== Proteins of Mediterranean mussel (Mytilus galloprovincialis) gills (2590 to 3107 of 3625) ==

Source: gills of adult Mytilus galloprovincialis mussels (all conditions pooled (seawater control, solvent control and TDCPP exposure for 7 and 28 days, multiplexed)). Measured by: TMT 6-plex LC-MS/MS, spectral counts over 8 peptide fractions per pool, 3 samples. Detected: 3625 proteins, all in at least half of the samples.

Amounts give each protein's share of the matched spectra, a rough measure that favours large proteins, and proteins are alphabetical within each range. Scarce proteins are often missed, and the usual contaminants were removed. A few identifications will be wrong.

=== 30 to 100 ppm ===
Gene,Name
A0A140D2S2,Polyadenylate-binding protein
A0A8B6EWG8,WW domain-containing protein
AM593_01436,VWFA domain-containing protein
AM593_01841,Protein OS9-like domain-containing protein
AM593_02449,Neuronal alpha-2 acetylcholine receptor subunit
AM593_02602,Aggrecan x1 core isoform
AM593_03153,Cre-tyr-3 protein
AM593_03819,Uncharacterized protein
AM593_03832,Tetratricopeptide repeat protein 38
AM593_04097,Protein sleepless
AM593_05342,Nocturnin
AM593_05563,Thioredoxin domain-containing protein
AM593_06111,Uncharacterized protein
AM593_06603,2-hydroxyacyl-CoA lyase 2
AM593_08384,Aggrecan protein core
AM593_09096,Mitochondria-eating protein C-terminal domain-containing protein
B0FN50,beta-N-acetylhexosaminidase
EIF6,Eukaryotic translation initiation factor 6
FREP6,Fibrinogen-related protein 6
FREP_G2.3,Fibrinogen-related protein
G3EST5,Myticin C isoform k
HSPA12A,HSPA12A
I6QSK6,lysozyme
J7IB22,Glutathione S-transferase sigma 3
KATNB1,Katanin p80 WD40 repeat-containing subunit B1
KMO,Kynurenine 3-monooxygenase
MGAL_10B000143,Leucine-rich repeat-containing protein 45
MGAL_10B000515,RNA helicase
MGAL_10B000573,Ubiquilin-4
MGAL_10B000966,PAB-dependent poly(A)-specific ribonuclease subunit 2
MGAL_10B001079,Phosphatidylinositide phosphatase SAC2
MGAL_10B001315,Uncharacterized protein
MGAL_10B001317,C2H2-type domain-containing protein
MGAL_10B001417,Oxysterol-binding protein
MGAL_10B001429,"Arf-GAP with Rho-GAP domain, ANK repeat and PH domain-containing protein 2"
MGAL_10B001496,protein kinase C
MGAL_10B001640,Uncharacterized protein
MGAL_10B001679,uridine/cytidine kinase
MGAL_10B002075,Uncharacterized protein
MGAL_10B002112,TATA box-binding protein-associated factor RNA polymerase I subunit A
MGAL_10B002191,Polycystin 2
MGAL_10B002274,C-type lectin domain-containing protein
MGAL_10B002397,Afadin
MGAL_10B002644,Leucine-rich melanocyte differentiation-associated protein
MGAL_10B002689,2-iminobutanoate/2-iminopropanoate deaminase
MGAL_10B002753,Signal recognition particle 14 kDa protein
MGAL_10B002787,E2 ubiquitin-conjugating enzyme
MGAL_10B003177,PRA1 family protein
MGAL_10B003365,PBZ-type domain-containing protein
MGAL_10B003575,endopeptidase La
MGAL_10B003662,Alpha-galactosidase
MGAL_10B003703,C-type lectin domain-containing protein
MGAL_10B003710,E3 ubiquitin-protein ligase HERC4
MGAL_10B004115,Glycine dehydrogenase
MGAL_10B004414,Ciliary microtubule inner protein 2A-C-like domain-containing protein
MGAL_10B004579,Uncharacterized protein
MGAL_10B004634,Pre-mRNA-splicing factor SPF27
MGAL_10B004776,Very long-chain fatty acid transport protein
MGAL_10B004920,Neurotrypsin
MGAL_10B004955,Xaa-Pro dipeptidase
MGAL_10B005155,Uncharacterized protein
MGAL_10B005205,B box-type domain-containing protein
MGAL_10B005395,DH domain-containing protein
MGAL_10B005520,Mitochondrial import receptor subunit TOM22 homolog
MGAL_10B005932,Succinyl-CoA synthetase beta subunit
MGAL_10B006427,Phosphatidylinositol 4-kinase type 2
MGAL_10B006503,Receptor-type tyrosine-protein phosphatase N
MGAL_10B006980,B-cell linker protein
MGAL_10B007022,Uncharacterized protein
MGAL_10B007063,Transducin (Beta)-like 1
MGAL_10B007128,Delta(14)-sterol reductase
MGAL_10B007411,Uncharacterized protein
MGAL_10B007441,WH2 domain-containing protein
MGAL_10B007647,ESCRT-I complex subunit VPS37
MGAL_10B007775,"ATP-binding cassette, subfamily G (WHITE), member 2"
MGAL_10B007873,PRKC apoptosis WT1 regulator protein
MGAL_10B007960,Protein FAM81A
MGAL_10B008064,Uncharacterized protein
MGAL_10B008084,Lysosome-associated membrane glycoprotein 5
MGAL_10B008683,Partner of Y14 and mago
MGAL_10B008704,VWFA domain-containing protein
MGAL_10B008839,GMP phosphodiesterase delta subunit domain-containing protein
MGAL_10B008980,Bromodomain-containing protein 4
MGAL_10B009064,Uncharacterized protein
MGAL_10B009191,Uncharacterized protein
MGAL_10B009292,EF-hand domain-containing protein
MGAL_10B009429,RING-type domain-containing protein
MGAL_10B010213,Uncharacterized protein
MGAL_10B010364,Methyltransferase type 11 domain-containing protein
MGAL_10B010432,D-amino-acid oxidase
MGAL_10B010577,Heat shock 70 kDa protein 14
MGAL_10B010640,Tetratricopeptide repeat protein 38
MGAL_10B010714,Uncharacterized protein
MGAL_10B010833,Spermatogenesis-associated protein 4
MGAL_10B011146,DDRGK domain-containing protein 1
MGAL_10B011156,Uncharacterized protein
MGAL_10B011686,5'-3' exoribonuclease 1
MGAL_10B012142,UspA domain-containing protein
MGAL_10B012304,Bag6 BAG-similar domain-containing protein
MGAL_10B013181,Axonemal dynein light chain domain-containing protein 1
MGAL_10B013257,VWFA domain-containing protein
MGAL_10B013289,Gamma-glutamyltranspeptidase / glutathione hydrolase / leukotriene-C4 hydrolase
MGAL_10B013396,Rho GTPase-activating protein 12/27
MGAL_10B013403,Biotin--protein ligase
MGAL_10B013425,Neurexin
MGAL_10B013622,Uricase
MGAL_10B013814,CUB domain-containing protein
MGAL_10B013905,Glutaredoxin 3
MGAL_10B013999,Signal recognition particle subunit SRP72
MGAL_10B014120,non-specific serine/threonine protein kinase
MGAL_10B014143,BTB/POZ domain-containing protein 8
MGAL_10B014274,Tetratricopeptide repeat protein 21B
MGAL_10B014470,Uncharacterized protein
MGAL_10B014709,Guanine nucleotide exchange factor MSS4
MGAL_10B016072,Uncharacterized protein
MGAL_10B016287,Uncharacterized protein
MGAL_10B016735,protein kinase C
MGAL_10B016809,CD2 antigen cytoplasmic tail-binding protein 2
MGAL_10B016883,Peroxisomal bifunctional enzyme
MGAL_10B017221,Sulfhydryl light chain
MGAL_10B017303,Insulysin
MGAL_10B017429,U2 small nuclear ribonucleoprotein A
MGAL_10B017443,Poly [ADP-ribose] polymerase
MGAL_10B017499,"Ras homolog gene family, member A"
MGAL_10B017709,Fibronectin type-III domain-containing protein
MGAL_10B017801,DnaJ homolog subfamily C member 8
MGAL_10B017971,Thioredoxin domain-containing protein
MGAL_10B018221,NADH dehydrogenase (Ubiquinone) Fe-S protein 6
MGAL_10B018317,VWFA domain-containing protein
MGAL_10B018704,Prominin 1
MGAL_10B019113,Leucine zipper and CTNNBIP1 domain-containing protein
MGAL_10B019201,Uncharacterized protein
MGAL_10B019241,Uncharacterized protein
MGAL_10B019377,NADH-quinone oxidoreductase subunit B
MGAL_10B019433,Complex III subunit 9
MGAL_10B019624,Ubiquitin-fold modifier 1
MGAL_10B019833,Citronellyl-CoA dehydrogenase
MGAL_10B020047,Enkurin domain-containing protein
MGAL_10B020092,MRH domain-containing protein
MGAL_10B020614,alpha-L-fucosidase
MGAL_10B021321,TTF-type domain-containing protein
MGAL_10B021348,Alpha-galactosidase
MGAL_10B021352,"Solute carrier family 5 (Sodium/glucose cotransporter), member 1"
MGAL_10B021435,Brefeldin A-inhibited guanine nucleotide-exchange protein
MGAL_10B021549,Uncharacterized protein
MGAL_10B021734,"2,4-dienoyl-CoA reductase, mitochondrial"
MGAL_10B021962,NADH dehydrogenase [ubiquinone] 1 alpha subcomplex subunit 12
MGAL_10B021965,DUF547 domain-containing protein
MGAL_10B022091,Uncharacterized protein
MGAL_10B022346,Uncharacterized protein
MGAL_10B022639,DNA topoisomerase I
MGAL_10B022932,AP-3 complex subunit sigma
MGAL_10B023534,Uncharacterized protein
MGAL_10B023592,Uncharacterized protein
MGAL_10B023686,Dual oxidase maturation factor 1
MGAL_10B023700,NF-kappa-B essential modulator NEMO CC2-LZ domain-containing protein
MGAL_10B023730,Splicing factor 3A subunit 3
MGAL_10B023831,Uncharacterized protein
MGAL_10B024272,Goose-type lysozyme 1
MGAL_10B024340,Uncharacterized protein
MGAL_10B024432,Protein farnesyltransferase subunit beta
MGAL_10B024594,Ciliary-associated calcium-binding coiled-coil protein 1
MGAL_10B024898,non-specific serine/threonine protein kinase
MGAL_10B025050,Uncharacterized protein
MGAL_10B025482,Tubulin beta chain
MGAL_10B025597,Dipeptidyl peptidase 1
MGAL_10B025946,Sorting nexin-9/18/33
MGAL_10B026112,Dynein axonemal assembly factor 10
MGAL_10B026389,Uncharacterized protein
MGAL_10B026522,Uncharacterized protein
MGAL_10B026600,ELAV like protein 2/3/4
MGAL_10B026780,acireductone dioxygenase (Fe(2+)-requiring)
MGAL_10B026865,Multiple coagulation factor deficiency protein 2
MGAL_10B026947,palmitoyl-protein hydrolase
MGAL_10B027029,Uncharacterized protein
MGAL_10B027065,Malate dehydrogenase
MGAL_10B027245,RRM domain-containing protein
MGAL_10B027334,Uncharacterized protein
MGAL_10B028236,Arginase
MGAL_10B028319,SH2 domain-containing protein
MGAL_10B028554,Signal recognition particle subunit SRP19
MGAL_10B028704,Cleavage stimulation factor subunit 2
MGAL_10B028961,Uncharacterized protein
MGAL_10B029072,C-type lectin domain-containing protein
MGAL_10B029264,Lysophospholipase III
MGAL_10B029704,Protein N-terminal asparagine amidohydrolase
MGAL_10B029938,DnaJ homolog subfamily C member 2
MGAL_10B030547,Numb
MGAL_10B030749,NADPH2:quinone reductase
MGAL_10B032005,Nuclear pore complex protein Nup93
MGAL_10B032026,Coiled-coil domain-containing protein 77
MGAL_10B032169,Methyltransferase
MGAL_10B032472,C2 domain-containing protein
MGAL_10B032555,G protein-coupled receptor kinase
MGAL_10B032587,Dynein heavy chain coiled coil stalk domain-containing protein
MGAL_10B032708,mitogen-activated protein kinase kinase
MGAL_10B032743,LisH domain-containing protein
MGAL_10B032907,"DNA-directed RNA polymerases I, II, and III subunit RPABC1"
MGAL_10B033227,Beta/gamma crystallin 'Greek key' domain-containing protein
MGAL_10B033497,glycerophosphocholine cholinephosphodiesterase
MGAL_10B034149,Pre-mRNA-processing factor 6
MGAL_10B034411,CDV3-like protein
MGAL_10B034682,Centrosomal protein 43
MGAL_10B034808,Synaptotagmin-1
MGAL_10B034825,Coiled-coil domain-containing protein 6
MGAL_10B034910,UBX domain-containing protein 6
MGAL_10B035705,"Calpain, invertebrate"
MGAL_10B035727,Exonuclease domain-containing protein
MGAL_10B036120,FAS-associated death domain protein
MGAL_10B036299,Acyl-coenzyme A oxidase
MGAL_10B036337,Thioredoxin domain-containing protein
MGAL_10B036428,polynucleotide adenylyltransferase
MGAL_10B036504,OCIA domain-containing protein
MGAL_10B036537,Uncharacterized protein
MGAL_10B036799,Small VCP/p97-interacting protein
MGAL_10B037350,Tubulin gamma
MGAL_10B037416,RETREG1-3/ARL6IP-like N-terminal reticulon-homology domain-containing protein
MGAL_10B037516,RRM domain-containing protein
MGAL_10B037672,Uncharacterized protein
MGAL_10B037939,Nesprin-1
MGAL_10B038181,N-lysine methyltransferase SETD6
MGAL_10B038393,Beta-galactosidase
MGAL_10B038429,Serine/threonine-protein kinase TTK/MPS1
MGAL_10B038608,15-hydroxyprostaglandin dehydrogenase
MGAL_10B038876,Nucleoside phosphorylase domain-containing protein
MGAL_10B038969,ADP-ribosylation factor-like protein 6
MGAL_10B038988,Band 7 domain-containing protein
MGAL_10B039129,Aprataxin and PNK-like factor PBZ domain-containing protein
MGAL_10B039132,Uncharacterized protein
MGAL_10B039327,ESCRT-I complex subunit TSG101
MGAL_10B039438,Oxysterol-binding protein
MGAL_10B039472,Uncharacterized protein
MGAL_10B039553,TRASH domain-containing protein
MGAL_10B039560,ATP synthase F1 subunit epsilon
MGAL_10B039573,Integrin alpha third immunoglobulin-like domain-containing protein
MGAL_10B039678,Amine oxidase domain-containing protein
MGAL_10B040306,Nuclear pore complex protein Nup153
MGAL_10B040723,Polypeptide N-acetylgalactosaminyltransferase
MGAL_10B040977,Uncharacterized protein
MGAL_10B041475,Platelet-activating factor acetylhydrolase IB subunit beta/gamma
MGAL_10B041534,E3 ubiquitin-protein ligase
MGAL_10B041614,CNOT1
MGAL_10B041678,Dynein light chain
MGAL_10B041744,Ribulose-phosphate 3-epimerase
MGAL_10B041845,Nuclear cap-binding protein subunit 1
MGAL_10B042029,Lectin
MGAL_10B042384,alpha-L-fucosidase
MGAL_10B042419,Fucolectin tachylectin-4 pentraxin-1 domain-containing protein
MGAL_10B042749,Uncharacterized protein
MGAL_10B042927,NADP-dependent oxidoreductase domain-containing protein
MGAL_10B042958,CARD domain-containing protein
MGAL_10B043373,KY-like immunoglobulin-like domain-containing protein
MGAL_10B043536,pyridoxal 5'-phosphate synthase
MGAL_10B043622,Plexin A
MGAL_10B044204,G domain-containing protein
MGAL_10B044372,Large subunit ribosomal protein L24
MGAL_10B044427,F-box protein 16
MGAL_10B044527,Matrix metalloproteinase-17 (Membrane-inserted)
MGAL_10B044737,Metalloendopeptidase
MGAL_10B044758,Acyl-CoA dehydrogenase/oxidase N-terminal domain-containing protein
MGAL_10B045218,Cilia- and flagella-associated protein HOATZ
MGAL_10B045556,Phosphotransferase
MGAL_10B045617,Coiled-coil domain-containing protein
MGAL_10B045690,Upstream stimulatory factor
MGAL_10B045877,GABA(A) receptor-associated protein
MGAL_10B046165,Exonuclease 3'-5' domain-containing protein 1
MGAL_10B046198,Uncharacterized protein
MGAL_10B046229,Methionine aminopeptidase
MGAL_10B046243,UBX domain-containing protein
MGAL_10B046296,Small ribosomal subunit protein eS24
MGAL_10B046391,TFIIS N-terminal domain-containing protein
MGAL_10B046562,Uncharacterized protein
MGAL_10B047115,Fibrinogen C-terminal domain-containing protein
MGAL_10B047420,Domain of unknown function with conserved HDNR motif domain-containing protein
MGAL_10B047870,Glutathione S-transferase
MGAL_10B048170,LRP2-binding protein
MGAL_10B048292,CARD domain-containing protein
MGAL_10B048371,non-specific serine/threonine protein kinase
MGAL_10B048401,ATP-dependent RNA helicase DOB1
MGAL_10B048446,dihydropyrimidine dehydrogenase (NADP(+))
MGAL_10B048467,Uncharacterized protein
MGAL_10B048672,Glycolipid transfer protein domain-containing protein
MGAL_10B048855,Chromosome 3 open reading frame 10
MGAL_10B048868,Arf-GAP domain and FG repeats-containing protein 1
MGAL_10B049031,LsmAD domain-containing protein
MGAL_10B049120,Uncharacterized protein
MGAL_10B049244,Mitogen-activated protein kinase kinase kinase kinase 3
MGAL_10B049469,Uncharacterized protein
MGAL_10B049555,ATP-dependent DNA helicase 2 subunit 2
MGAL_10B049559,DNA polymerase
MGAL_10B049765,WD repeat-containing protein 19
MGAL_10B049792,Cilia- and flagella-associated protein 99
MGAL_10B049982,PID domain-containing protein
MGAL_10B050032,B box-type domain-containing protein
MGAL_10B050258,Cleavage stimulation factor 50 kDa subunit
MGAL_10B050336,Uncharacterized protein
MGAL_10B050648,peptidylglycine monooxygenase
MGAL_10B050899,Uncharacterized protein
MGAL_10B050911,ADP-ribosylhydrolase ARH1
MGAL_10B051142,Uncharacterized protein
MGAL_10B051527,Tenascin
MGAL_10B051591,Uncharacterized protein
MGAL_10B051892,Adenine phosphoribosyltransferase
MGAL_10B052138,EF-hand domain-containing protein
MGAL_10B052280,Uncharacterized protein
MGAL_10B052583,NmrA-like family domain-containing protein 1
MGAL_10B052719,Uncharacterized protein
MGAL_10B052880,Ras-related protein Rab
MGAL_10B052933,TLDc domain-containing protein
MGAL_10B053322,Uncharacterized protein
MGAL_10B053530,Uncharacterized protein
MGAL_10B053571,Calpain-5
MGAL_10B053608,"Centriole, cilia and spindle-associated protein"
MGAL_10B053818,DNA replication licensing factor MCM2
MGAL_10B053851,Tripartite motif-containing protein 56
MGAL_10B053960,Resistance to inhibitors of cholinesterase protein 3 N-terminal domain-containing protein
MGAL_10B054024,Ubiquitin-fold modifier-conjugating enzyme 1
MGAL_10B054177,Death domain-containing protein
MGAL_10B054244,RNA helicase
MGAL_10B054369,Lamin-B receptor
MGAL_10B054758,Proteasome activator subunit 3 (PA28 gamma)
MGAL_10B054916,Ataxin-2 C-terminal domain-containing protein
MGAL_10B054986,Bifunctional glutamyl/prolyl-tRNA synthetase
MGAL_10B055088,Tetraspanin
MGAL_10B055708,Cholesterol 24-hydroxylase
MGAL_10B055993,Centrosomal protein CEP290
MGAL_10B056176,Centrosomal protein CEP128
MGAL_10B056336,H-type lectin domain-containing protein
MGAL_10B056556,"L-2-hydroxyglutarate dehydrogenase, mitochondrial"
MGAL_10B056682,non-specific serine/threonine protein kinase
MGAL_10B056785,B3/B4 tRNA-binding domain-containing protein
MGAL_10B057091,Uncharacterized protein
MGAL_10B057616,NAD-dependent epimerase/dehydratase domain-containing protein
MGAL_10B057739,ER membrane protein complex subunit 1
MGAL_10B057849,Neurotrypsin
MGAL_10B057896,Xanthine dehydrogenase/oxidase
MGAL_10B057988,BTB domain-containing protein
MGAL_10B057998,Adaptin ear-binding coat-associated protein 1/2
MGAL_10B058394,Uncharacterized protein
MGAL_10B058564,Ubiquitin-conjugating enzyme E2 D
MGAL_10B058571,Host cell factor
MGAL_10B059405,Acetyl-CoA C-acetyltransferase
MGAL_10B059487,C-type lectin superfamily 17 member A
MGAL_10B059614,Uncharacterized protein
MGAL_10B059647,"Glutathione S-transferase 3, mitochondrial"
MGAL_10B059733,Ferritin
MGAL_10B059998,CRAL-TRIO domain-containing protein
MGAL_10B060048,Uncharacterized protein
MGAL_10B060062,E2 ubiquitin-conjugating enzyme
MGAL_10B060076,Uncharacterized protein
MGAL_10B060188,L-dopachrome isomerase
MGAL_10B060214,Fibrinogen C-terminal domain-containing protein
MGAL_10B060808,Kinesin light chain
MGAL_10B061461,Ubiquitin-conjugating enzyme E2 G2
MGAL_10B061563,Uncharacterized protein
MGAL_10B061622,Partitioning defective protein 6
MGAL_10B061998,La-related protein 1
MGAL_10B062031,DNA replication licensing factor MCM5
MGAL_10B062207,Epidermal growth factor receptor substrate 15-like 1
MGAL_10B062328,EGF-like domain-containing protein
MGAL_10B062647,Uncharacterized protein
MGAL_10B062738,EF-hand domain-containing protein
MGAL_10B062745,VWFA domain-containing protein
MGAL_10B062754,Tubulin beta chain
MGAL_10B062939,Serine/threonine-protein phosphatase
MGAL_10B063026,Tetraspanin
MGAL_10B063677,"Laminin, alpha 1/2"
MGAL_10B063747,Vacuolar protein-sorting-associated protein 25
MGAL_10B064273,Muscleblind
MGAL_10B064576,Laminin G domain-containing protein
MGAL_10B064650,MOB kinase activator 3B
MGAL_10B064835,Dystrophin
MGAL_10B064852,Phospholipid scramblase
MGAL_10B064853,PAB-dependent poly(A)-specific ribonuclease subunit 2
MGAL_10B064900,NADPH-ferrihemoprotein reductase
MGAL_10B064929,Heat shock 70 kDa protein 12A
MGAL_10B065525,Centrosomal protein CEP95
MGAL_10B065561,SUN domain-containing protein 1/2
MGAL_10B065626,Transmembrane protein 256
MGAL_10B065926,Glutathione S-transferase kappa
MGAL_10B066122,IK cytokine
MGAL_10B066341,C2 domain-containing protein 3
MGAL_10B066388,"GTP:AMP phosphotransferase, mitochondrial"
MGAL_10B066690,Peptidase M28 domain-containing protein
MGAL_10B066906,Zinc finger Sec23/Sec24-type domain-containing protein
MGAL_10B066940,Uncharacterized protein
MGAL_10B067579,U2A'/phosphoprotein 32 family A C-terminal domain-containing protein
MGAL_10B067810,Coiled-coil domain-containing protein 25
MGAL_10B067815,Succinate dehydrogenase [ubiquinone] cytochrome b small subunit
MGAL_10B068513,Dynein axonemal heavy chain 2
MGAL_10B068608,Anamorsin homolog
MGAL_10B068833,UDP-N-acetylglucosamine 4-epimerase
MGAL_10B068847,Dynactin 3
MGAL_10B069507,Lipase maturation factor
MGAL_10B069685,"ATP-binding cassette, subfamily F, member 1"
MGAL_10B069928,Stromal membrane-associated protein
MGAL_10B070349,Gamma-soluble NSF attachment protein
MGAL_10B070434,"Autophagy-related protein 16, animal type"
MGAL_10B070458,Switch-associated protein 70
MGAL_10B070553,Uncharacterized protein
MGAL_10B070620,AP-3 complex subunit mu
MGAL_10B070641,Leucine-rich repeat-containing protein 34
MGAL_10B071040,Protein glucosyltransferase
MGAL_10B071208,PDZ domain-containing protein
MGAL_10B071324,FAS-associated factor 2
MGAL_10B071488,SEA domain-containing protein
MGAL_10B071554,Ig-like domain-containing protein
MGAL_10B071636,HD/PDEase domain-containing protein
MGAL_10B071696,Lipoma-prefererred partner
MGAL_10B072133,Uncharacterized protein
MGAL_10B072183,Uncharacterized protein
MGAL_10B072223,Uncharacterized protein
MGAL_10B072322,Fibrinogen C-terminal domain-containing protein
MGAL_10B072786,m7GpppX diphosphatase
MGAL_10B072789,Uncharacterized protein
MGAL_10B073039,B box-type domain-containing protein
MGAL_10B073093,LRP2-binding protein
MGAL_10B073146,Sphingosine-1-phosphate lyase 1
MGAL_10B073599,COP9 signalosome complex subunit 1
MGAL_10B074798,Translocation protein SEC63
MGAL_10B074837,hydroxymethylglutaryl-CoA lyase
MGAL_10B074874,Uncharacterized protein
MGAL_10B074898,Synaptosomal-associated protein
MGAL_10B074918,DnaJ homolog subfamily C member 13
MGAL_10B074989,Rab GTPase-binding effector protein 1
MGAL_10B075074,"D-2-hydroxyglutarate dehydrogenase, mitochondrial"
MGAL_10B075667,Baculoviral IAP repeat-containing protein 7/8
MGAL_10B075882,"Solute carrier family 1 (Glial high affinity glutamate transporter), member 3"
MGAL_10B076972,Tudor domain-containing protein 1/4/6/7
MGAL_10B077203,Uncharacterized protein
MGAL_10B077256,Flotillin
MGAL_10B077345,C1q domain-containing protein
MGAL_10B077365,Poly(U)-binding-splicing factor PUF60
MGAL_10B077408,Uncharacterized protein
MGAL_10B077427,EF-hand domain-containing protein
MGAL_10B077432,Uncharacterized protein
MGAL_10B077720,Peptidyl-prolyl cis-trans isomerase
MGAL_10B077751,Uncharacterized protein
MGAL_10B077997,Oligopeptidase A
MGAL_10B078056,Serine/threonine-protein phosphatase
MGAL_10B078090,26S proteasome regulatory subunit N5
MGAL_10B078246,Uncharacterized protein
MGAL_10B078375,RIIa domain-containing protein
MGAL_10B078594,DNA ligase
MGAL_10B078937,Tetraspanin
MGAL_10B078980,Protein HID1
MGAL_10B079012,Serine/threonine-protein phosphatase
MGAL_10B079229,Signal transducing adaptor molecule
MGAL_10B079446,Heat shock 70 kDa protein 12A
MGAL_10B079616,Dehydrogenase/reductase SDR family member 12
MGAL_10B079680,EF-hand domain-containing protein
MGAL_10B079817,E3 ubiquitin-protein ligase LRSAM1
MGAL_10B079967,"D-arabinono-1,4-lactone oxidase C-terminal domain-containing protein"
MGAL_10B080639,peptidylprolyl isomerase
MGAL_10B080764,RING-type domain-containing protein
MGAL_10B080881,Metaxin
MGAL_10B081357,inositol-phosphate phosphatase
MGAL_10B081543,Collagen type IV alpha-3-binding protein
MGAL_10B081586,alpha-L-fucosidase
MGAL_10B081745,Calmodulin
MGAL_10B081863,U4/U6 small nuclear ribonucleoprotein Prp31
MGAL_10B082177,Gelsolin-like domain-containing protein
MGAL_10B082362,Cytochrome b561 domain-containing protein
MGAL_10B082407,17-beta-hydroxysteroid dehydrogenase 14
MGAL_10B082559,Copper transport protein
MGAL_10B082598,Endophilin-A
MGAL_10B082725,Polymerase nucleotidyl transferase domain-containing protein
MGAL_10B082737,EF-hand domain-containing protein
MGAL_10B082788,RRM domain-containing protein
MGAL_10B083017,40S ribosomal protein S8
MGAL_10B083618,Papilin
MGAL_10B083948,ATP-dependent RNA helicase DDX42
MGAL_10B084648,Polyadenylate-binding protein 2
MGAL_10B084694,Regulator of chromosome condensation
MGAL_10B084948,Protein kinase domain-containing protein
MGAL_10B085029,Uncharacterized protein
MGAL_10B085169,Ubiquitin-like modifier-activating enzyme 5
MGAL_10B085286,RRM domain-containing protein
MGAL_10B085325,Ras-related C3 botulinum toxin substrate 1
MGAL_10B085457,Lipopolysaccharide-binding protein
MGAL_10B085643,Acid ceramidase
MGAL_10B085651,Fibulin 1/2
MGAL_10B085775,Beta-catenin-like protein 1
MGAL_10B085788,Uncharacterized protein
MGAL_10B085899,Centrosomal protein of 70 kDa
MGAL_10B086442,p24 family protein gamma-3
MGAL_10B086797,Uncharacterized protein
MGAL_10B087037,"Splicing factor, arginine/serine-rich 4/5/6"
MGAL_10B087240,Spermatogenesis-associated protein 7
MGAL_10B087262,CS domain-containing protein
MGAL_10B087526,Uncharacterized protein
MGAL_10B087898,non-specific serine/threonine protein kinase
MGAL_10B088051,Poly [ADP-ribose] polymerase
MGAL_10B088309,Uncharacterized protein
MGAL_10B088700,Uncharacterized protein
MGAL_10B089343,glutaryl-CoA dehydrogenase (ETF)
MGAL_10B089393,Uncharacterized protein
MGAL_10B089564,Glutathione peroxidase
MGAL_10B089583,2'-5'-oligoadenylate synthetase
MGAL_10B089633,Activator of Hsp90 ATPase AHSA1-like N-terminal domain-containing protein
MGAL_10B089846,C-type lectin domain-containing protein
MGAL_10B090126,mRNA-decapping enzyme C-terminal domain-containing protein
MGAL_10B090382,Transmembrane 9 superfamily member
MGAL_10B090606,Cytochrome b5 heme-binding domain-containing protein
MGAL_10B090695,DNA-directed RNA polymerase subunit beta
MGAL_10B091902,adenosine deaminase
MGAL_10B092180A,Mucosa-associated lymphoid tissue lymphoma translocation protein 1
MGAL_10B092212A,HMG box domain-containing protein
MGAL_10B092259A,WHEP-TRS domain-containing protein
MGAL_10B092287,Choline dehydrogenase
MGAL_10B093023,Uncharacterized protein
MGAL_10B094144,Nuclear factor NF-kappa-B p105 subunit
MGAL_10B094289,Transcription factor SOX2 (SOX group B)
MgC1q21,Putative C1q domain containing protein MgC1q21
MgC1q47,Putative C1q domain containing protein MgC1q47
MgC1q64,Putative C1q domain containing protein MgC1q64
P4HB,Protein disulfide-isomerase
Q966V3,Transgelin